== Arabidopsis thaliana PSI1 Protein PSK SIMULATOR 1 [Q9XID5] ==

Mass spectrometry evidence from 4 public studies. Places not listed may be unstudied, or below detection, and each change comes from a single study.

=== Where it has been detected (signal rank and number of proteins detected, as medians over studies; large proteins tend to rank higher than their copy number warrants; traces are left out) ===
- embryo [#1000 of 1900 (1 study)]
- whole plant [#5300 of 10000 (1 study)]

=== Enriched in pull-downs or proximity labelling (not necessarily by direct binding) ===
- TurboID-ROP6 pull-down vs TurboID-YFP alone, both mock-treated [streptavidin pull-downs from 7-day-old Arabidopsis thaliana seedlings expressing TurboID-Venus-ROP6 vs streptavidin pull-downs from 7-day-old Arabidopsis thaliana seedlings expressing TurboID-YFP]: 5.5-fold (n=3)
- TurboID-ROP6 pull-down vs TurboID-YFP alone, both IAA-treated [streptavidin pull-downs from 7-day-old Arabidopsis thaliana seedlings expressing TurboID-Venus-ROP6 vs streptavidin pull-downs from 7-day-old Arabidopsis thaliana seedlings expressing TurboID-YFP]: 6-fold (n=3)
- NRL5-miniTurbo pull-down vs promoter-only YFP-miniTurbo, both on control plates [miniTurbo proximity-labelling pull-downs from Arabidopsis thaliana seedlings]: 4.7-fold (n=6)
- NRL5 P335L-miniTurbo pull-down vs promoter-only YFP-miniTurbo, both on control plates [miniTurbo proximity-labelling pull-downs from Arabidopsis thaliana seedlings]: 2.8-fold (n=6)